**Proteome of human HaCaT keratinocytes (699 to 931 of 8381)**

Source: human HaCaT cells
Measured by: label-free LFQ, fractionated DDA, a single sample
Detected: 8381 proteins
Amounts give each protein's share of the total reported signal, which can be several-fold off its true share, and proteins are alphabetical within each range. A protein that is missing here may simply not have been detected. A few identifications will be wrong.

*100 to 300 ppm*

| symbol | accession | description |
| --- | --- | --- |
| ABCF1 | Q8NE71 | ATP-binding cassette sub-family F member 1 |
| ACAT1 | P24752 | Acetyl-CoA acetyltransferase, mitochondrial |
| ACOT7 | O00154 | Cytosolic acyl coenzyme A thioester hydrolase |
| ACSL3 | O95573 | Fatty acid CoA ligase Acsl3 |
| ACTR2 | P61160 | Actin-related protein 2 |
| ADSS2 | P30520 | Adenylosuccinate synthetase isozyme 2 |
| AIFM1 | O95831 | Apoptosis-inducing factor 1, mitochondrial |
| AK4 | P27144 | Adenylate kinase 4, mitochondrial |
| AKR1B1 | P15121 | Aldo-keto reductase family 1 member B1 |
| AP2A1 | O95782 | AP-2 complex subunit alpha-1 |
| API5 | Q9BZZ5 | Apoptosis inhibitor 5 |
| ARHGDIB | P52566 | Rho GDP-dissociation inhibitor 2 |
| ATAD3A | Q9NVI7 | ATPase family AAA domain-containing protein 3A |
| ATL3 | Q6DD88 | Atlastin-3 |
| ATP1B3 | P54709 | Sodium/potassium-transporting ATPase subunit beta-3 |
| ATP5PD | O75947 | ATP synthase peripheral stalk subunit d, mitochondrial |
| ATP5PO | P48047 | ATP synthase peripheral stalk subunit OSCP, mitochondrial |
| ATP6V1A | P38606 | V-type proton ATPase catalytic subunit A |
| B2M | P61769 | Beta-2-microglobulin |
| BCLAF1 | Q9NYF8 | Bcl-2-associated transcription factor 1 |
| BLVRB | P30043 | Flavin reductase (NADPH) |
| BOLA2 | Q9H3K6 | BolA-like protein 2 |
| BRIX1 | Q8TDN6 | Ribosome biogenesis protein BRX1 homolog |
| BSG | P35613 | Basigin |
| BTF3 | P20290 | Transcription factor BTF3 |
| BUB3 | O43684 | Mitotic checkpoint protein BUB3 |
| CAPNS1 | P04632 | Calpain small subunit 1 |
| CAVIN3 | Q969G5 | Caveolae-associated protein 3 |
| CD44 | P16070 | CD44 antigen |
| CDC37 | Q16543 | Hsp90 co-chaperone Cdc37 |
| CDC5L | Q99459 | Cell division cycle 5-like protein |
| CLIC4 | Q9Y696 | Chloride intracellular channel protein 4 |
| CLINT1 | A0A0S2Z5H3 | Clathrin interactor 1 isoform 2 |
| CLIP1 | P30622 | CAP-Gly domain-containing linker protein 1 |
| CLTB | P09497 | Clathrin light chain B |
| CNN2 | Q99439 | Calponin-2 |
| CNOT1 | A5YKK6 | CCR4-NOT transcription complex subunit 1 |
| COMT | P21964 | Catechol O-methyltransferase |
| CORO1B | Q9BR76 | Coronin-1B |
| COX5B | P10606 | Cytochrome c oxidase subunit 5B, mitochondrial |
| COX6C | P09669 | Cytochrome c oxidase subunit 6C |
| CPT1A | P50416 | Carnitine O-palmitoyltransferase 1, liver isoform |
| CRKL | P46109 | Crk-like protein |
| CSRP1 | P21291 | Cysteine and glycine-rich protein 1 |
| CTNNB1 | P35222 | Catenin beta-1 |
| CTPS1 | P17812 | CTP synthase 1 |
| CTSB | P07858 | Cathepsin B |
| CYB5A | P00167 | Cytochrome b5 |
| CYB5B | O43169 | Cytochrome b5 type B |
| DBI | P07108 | Acyl-CoA-binding protein |
| DCTN1 | Q14203 | Dynactin subunit 1 |
| DCTN2 | Q13561 | Dynactin subunit 2 |
| DCTPP1 | Q9H773 | dCTP pyrophosphatase 1 |
| DDX18 | Q9NVP1 | ATP-dependent RNA helicase DDX18 |
| DDX27 | Q96GQ7 | Probable ATP-dependent RNA helicase DDX27 |
| DDX46 | A0A0C4DG89 | Probable ATP-dependent RNA helicase DDX46 |
| DDX6 | P26196 | Probable ATP-dependent RNA helicase DDX6 |
| DKC1 | O60832 | H/ACA ribonucleoprotein complex subunit DKC1 |
| DLD | P09622 | Dihydrolipoyl dehydrogenase, mitochondrial |
| DLG1 | A0A0C4DFT3 | Disks large homolog 1 |
| DNAJA2 | O60884 | DnaJ homolog subfamily A member 2 |
| DNAJB1 | P25685 | DnaJ homolog subfamily B member 1 |
| DNAJC7 | Q99615 | DnaJ homolog subfamily C member 7 |
| DNM2 | P50570 | Dynamin-2 |
| DSG2 | Q14126 | Desmoglein-2 |
| ECHS1 | P30084 | Enoyl-CoA hydratase, mitochondrial |
| EFHD2 | Q96C19 | EF-hand domain-containing protein D2 |
| EIF2A | Q9BY44 | Eukaryotic translation initiation factor 2A |
| EIF3H | O15372 | Eukaryotic translation initiation factor 3 subunit H |
| EIF4A3 | P38919 | Eukaryotic initiation factor 4A-III |
| EIF6 | P56537 | Eukaryotic translation initiation factor 6 |
| ELOB | Q15370 | Elongin-B |
| ELOC | Q15369 | Elongin-C |
| ERO1A | Q96HE7 | ERO1-like protein alpha |
| ESD | P10768 | S-formylglutathione hydrolase |
| FAU | P62861 | Ubiquitin-like FUBI-ribosomal protein eS30 fusion protein |
| FDPS | P14324 | Farnesyl pyrophosphate synthase |
| FDXR | P22570 | NADPH:adrenodoxin oxidoreductase, mitochondrial |
| FKBP3 | Q00688 | Peptidyl-prolyl cis-trans isomerase FKBP3 |
| FLII | Q13045 | Protein flightless-1 homolog |
| FUS | P35637 | RNA-binding protein FUS |
| FXR1 | P51114 | RNA-binding protein FXR1 |
| GEMIN5 | Q8TEQ6 | Gem-associated protein 5 |
| GGCT | O75223 | Gamma-glutamylcyclotransferase |
| GLO1 | Q04760 | Lactoylglutathione lyase |
| GLOD4 | Q9Y3E8 |  |
| GNB2 | P62879 | Guanine nucleotide-binding protein G(I)/G(S)/G(T) subunit beta-2 |
| GPD2 | P43304 | Glycerol-3-phosphate dehydrogenase, mitochondrial |
| GSTK1 | Q9Y2Q3 | Glutathione S-transferase kappa 1 |
| H1-10 | Q92522 | Histone H1.10 |
| HARS1 | P12081 | Histidine--tRNA ligase, cytoplasmic |
| HCFC1 | A6NEM2 | Host cell factor 1 |
| HEATR1 | B2RWN5 | HEAT repeat-containing protein 1 |
| HM13 | Q8TCT9 | Signal peptide peptidase |
| HMGN3 | Q15651 | High mobility group nucleosome-binding domain-containing protein 3 |
| HNRNPH3 | P31942 | Heterogeneous nuclear ribonucleoprotein H3 |
| HPRT1 | P00492 | Hypoxanthine-guanine phosphoribosyltransferase |
| HSPA6/HSPA7 | P17066 | Heat shock 70 kDa protein 6 |
| IDH3B | O43837 | Isocitrate dehydrogenase [NAD] subunit beta, mitochondrial |
| IFI16 | Q16666 | Gamma-interferon-inducible protein 16 |
| ILF2 | Q12905 | Interleukin enhancer-binding factor 2 |
| INF2 | Q27J81 | Inverted formin-2 |
| ITGA2 | P17301 | Integrin alpha-2 |
| KHDRBS1 | Q07666 | KH domain-containing, RNA-binding, signal transduction-associated protein 1 |
| KLC1 | Q07866 | Kinesin light chain 1 |
| KPNA2 | P52292 | Importin subunit alpha-1 |
| KPNA4 | O00629 | Importin subunit alpha-3 |
| KRT9 | P35527 | Keratin, type I cytoskeletal 9 |
| LAMP1 | P11279 | Lysosome-associated membrane glycoprotein 1 |
| LAP3 | P28838 | Cytosol aminopeptidase |
| LARP1 | Q6PKG0 | La-related protein 1 |
| LETM1 | O95202 | Mitochondrial proton/calcium exchanger protein |
| LMAN2 | Q12907 | Vesicular integral-membrane protein VIP36 |
| LRRC47 | Q8N1G4 | Leucine-rich repeat-containing protein 47 |
| MAGOH | P61326 | Protein mago nashi homolog |
| MEX3D | Q86XN8 | RNA-binding protein MEX3D |
| MTA2 | O94776 | Metastasis-associated protein MTA2 |
| MTCH2 | Q9Y6C9 | Mitochondrial carrier homolog 2 |
| MTREX | P42285 | Exosome RNA helicase MTR4 |
| MYO1E | Q12965 | Unconventional myosin-Ie |
| MYO6 | A0A1Y0BRN3 | Unconventional myosin-VI |
| NANS | Q9NR45 | N-acetylneuraminate-9-phosphate synthase |
| NAP1L4 | Q99733 | Nucleosome assembly protein 1-like 4 |
| NCAPD2 | E7EN77 | Condensin complex subunit 1 |
| NCBP1 | Q09161 | Nuclear cap-binding protein subunit 1 |
| NDUFS1 | P28331 | NADH-ubiquinone oxidoreductase 75 kDa subunit, mitochondrial |
| NHERF1 | O14745 | Na(+)/H(+) exchange regulatory cofactor NHE-RF1 |
| NIBAN1 | Q9BZQ8 | Protein Niban 1 |
| NOLC1 | Q14978 | Nucleolar and coiled-body phosphoprotein 1 |
| NOMO1 | Q15155 | BOS complex subunit NOMO1 |
| NQO1 | P15559 | NAD(P)H dehydrogenase [quinone] 1 |
| NRDC | O43847 | Nardilysin |
| NUCB1 | Q02818 | Nucleobindin-1 |
| NUDT5 | Q9UKK9 | ADP-sugar pyrophosphatase |
| NUP155 | O75694 | Nuclear pore complex protein Nup155 |
| NUP205 | Q92621 | Nuclear pore complex protein Nup205 |
| NUP214 | P35658 | Nuclear pore complex protein Nup214 |
| NUP98 | P52948 | Nuclear pore complex protein Nup98-Nup96 |
| OPA1 | E5KLJ9 | Dynamin-like GTPase OPA1, mitochondrial |
| PABPC4 | Q6IQ30 | Polyadenylate-binding protein |
| PACSIN3 | Q9UKS6 | Protein kinase C and casein kinase substrate in neurons protein 3 |
| PAFAH1B1 | P43034 | Platelet-activating factor acetylhydrolase IB subunit beta |
| PCK2 | Q16822 | Phosphoenolpyruvate carboxykinase [GTP], mitochondrial |
| PCMT1 | P22061 | Protein-L-isoaspartate(D-aspartate) O-methyltransferase |
| PDCD11 | Q14690 | Protein RRP5 homolog |
| PDLIM5 | A0A024RDE8 |  |
| PDXK | O00764 | Pyridoxal kinase |
| PFKM | P08237 | ATP-dependent 6-phosphofructokinase, muscle type |
| PITPNB | P48739 | Phosphatidylinositol transfer protein beta isoform |
| PKP2 | Q99959 | Plakophilin-2 |
| PNN | Q9H307 | Pinin |
| PNP | P00491 | Purine nucleoside phosphorylase |
| PPM1G | O15355 | Protein phosphatase 1G |
| PPP6R2 | O75170 | Serine/threonine-protein phosphatase 6 regulatory subunit 2 |
| PRDX3 | P30048 | Thioredoxin-dependent peroxide reductase, mitochondrial |
| PREP | P48147 | Prolyl endopeptidase |
| PRMT1 | Q99873 | Protein arginine N-methyltransferase 1 |
| PRMT5 | O14744 | Protein arginine N-methyltransferase 5 |
| PRPF4 | O43172 | U4/U6 small nuclear ribonucleoprotein Prp4 |
| PSAP | P07602 | Prosaposin |
| PSMB2 | P49721 | Proteasome subunit beta type-2 |
| PSMB7 | Q99436 | Proteasome subunit beta type-7 |
| PSMC5 | P62195 | 26S proteasome regulatory subunit 8 |
| PSMD5 | Q16401 | 26S proteasome non-ATPase regulatory subunit 5 |
| PSMD6 | Q15008 | 26S proteasome non-ATPase regulatory subunit 6 |
| PSME2 | Q9UL46 | Proteasome activator complex subunit 2 |
| PSME3 | P61289 | Proteasome activator complex subunit 3 |
| PUF60 | Q9UHX1 | Poly(U)-binding-splicing factor PUF60 |
| Q59EC0 | Q59EC0 | Double-stranded RNA-specific adenosine deaminase |
| RAB1B | Q9H0U4 | Ras-related protein Rab-1B |
| RALA | P11233 | Ras-related protein Ral-A |
| RBBP4 | Q09028 | Histone-binding protein RBBP4 |
| RBM25 | P49756 | RNA-binding protein 25 |
| RBM39 | Q14498 | RNA-binding protein 39 |
| RBM4 | Q9BWF3 | RNA-binding protein 4 |
| RDX | P35241 | Radixin |
| RELA | Q04206 | Transcription factor p65 |
| RPL29 | P47914 | Large ribosomal subunit protein eL29 |
| RPL30 | P62888 | Large ribosomal subunit protein eL30 |
| RPL36 | Q9Y3U8 | Large ribosomal subunit protein eL36 |
| RPN2 | P04844 | Dolichyl-diphosphooligosaccharide--protein glycosyltransferase subunit 2 |
| RPS15 | P62841 | Small ribosomal subunit protein uS19 |
| RPS29 | P62273 | Small ribosomal subunit protein uS14 |
| RPS6KA1 | Q15418 | Ribosomal protein S6 kinase alpha-1 |
| RPS6KA3 | P51812 | Ribosomal protein S6 kinase alpha-3 |
| RRM1 | P23921 | Ribonucleoside-diphosphate reductase large subunit |
| RTRAF | Q9Y224 | RNA transcription, translation and transport factor protein |
| SARS1 | P49591 | Serine--tRNA ligase, cytoplasmic |
| SCP2 | P22307 | Sterol carrier protein 2 |
| SEC16A | F1T0I1 | Protein transport protein sec16 |
| SERPINB1 | P30740 | Leukocyte elastase inhibitor |
| SH3BGRL3 | Q9H299 | SH3 domain-binding glutamic acid-rich-like protein 3 |
| SH3GLB2 | Q9NR46 | Endophilin-B2 |
| SKP1 | P63208 | S-phase kinase-associated protein 1 |
| SMARCA5 | O60264 | SWI/SNF-related matrix-associated actin-dependent regulator of chromatin subfamily A member 5 |
| SMARCC2 | Q8TAQ2 | SWI/SNF complex subunit SMARCC2 |
| SNRPB/SNRPN | P14678 | Small nuclear ribonucleoprotein-associated proteins B and B' |
| SNRPD3 | P62318 | Small nuclear ribonucleoprotein Sm D3 |
| SNU13 | P55769 | NHP2-like protein 1 |
| SOD2 | P04179 | Superoxide dismutase [Mn], mitochondrial |
| SORD | Q00796 | Sorbitol dehydrogenase |
| SQOR | Q9Y6N5 | Sulfide:quinone oxidoreductase, mitochondrial |
| SRP9 | P49458 | Signal recognition particle 9 kDa protein |
| STAU1 | O95793 | Double-stranded RNA-binding protein Staufen homolog 1 |
| STT3A | P46977 | Dolichyl-diphosphooligosaccharide--protein glycosyltransferase subunit STT3A |
| SUCLG1 | P53597 | Succinate--CoA ligase [ADP/GDP-forming] subunit alpha, mitochondrial |
| SUGT1 | Q9Y2Z0 | Protein SGT1 homolog |
| SUPT6H | Q7KZ85 | Transcription elongation factor SPT6 |
| SVIL | O95425 | Supervillin |
| SYNE2 | Q8WXH0 | Nesprin-2 |
| TCERG1 | O14776 | Transcription elongation regulator 1 |
| TES | Q9UGI8 | Testin |
| THBS1 | P07996 | Thrombospondin-1 |
| TMED10 | P49755 | Transmembrane emp24 domain-containing protein 10 |
| TMOD3 | Q9NYL9 | Tropomodulin-3 |
| TMSB10 | P63313 | Thymosin beta-10 |
| TOMM70 | O94826 | Mitochondrial import receptor subunit TOM70 |
| TPP2 | P29144 | Tripeptidyl-peptidase 2 |
| TRIP6 | Q15654 | Thyroid receptor-interacting protein 6 |
| TSPO | P30536 | Translocator protein |
| UBE2I | P63279 | SUMO-conjugating enzyme UBC9 |
| UCHL3 | P15374 | Ubiquitin carboxyl-terminal hydrolase isozyme L3 |
| USP14 | P54578 | Ubiquitin carboxyl-terminal hydrolase 14 |
| USP9X | Q93008 | Ubiquitin carboxyl-terminal hydrolase 9X |
| VAPA | Q9P0L0 | Vesicle-associated membrane protein-associated protein A |
| VPS26A | O75436 | Vacuolar protein sorting-associated protein 26A |
| VPS29 | Q9UBQ0 | Vacuolar protein sorting-associated protein 29 |
| VPS4B | O75351 | Vacuolar protein sorting-associated protein 4B |
| WDR11 | Q9BZH6 | WD repeat-containing protein 11 |
| XRN2 | Q9H0D6 | 5'-3' exoribonuclease 2 |
| YWHAH | Q04917 | 14-3-3 protein eta |
| ZC3HAV1 | C9J6P4 | Zinc finger CCCH-type containing, antiviral 1 |
| ZYX | Q15942 | Zyxin |